## CELE_T12D8.9 (Protein PFC0760c-like) in Caenorhabditis elegans

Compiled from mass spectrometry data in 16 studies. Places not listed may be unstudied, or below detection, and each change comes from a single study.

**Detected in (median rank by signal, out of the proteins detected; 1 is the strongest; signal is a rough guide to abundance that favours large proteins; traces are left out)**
- young adult — no. 1300 of 5200 (2 studies, 700 to 1900)
- whole animal — no. 1300 of 5000 (3 studies, 320 to 1600)
- whole body — no. 2100 of 5100 (4 studies, 390 to 2800)
- whole organism — no. 1900 of 4100 (6 studies, 1200 to 3400)
- dauer larva — no. 1800 of 3100 (1 study)

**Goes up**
- daf-2(e1370) vs wild type, both at day 15 of adulthood, in whole adult C. elegans worms: 2.1x (n=4)

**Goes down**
- day 5 vs day 1 of adulthood, wild type, in whole adult C. elegans worms: 1.6x (n=4)
- day 15 vs day 1 of adulthood, wild type, in whole adult C. elegans worms: 2.9x (n=4)
- 200 µg/mL silica nanoparticles vs water mock control, in whole 4-day-old adult Caenorhabditis elegans EG1285 unc-47p::GFP GABAergic reporter worms: 1.7x (n=6)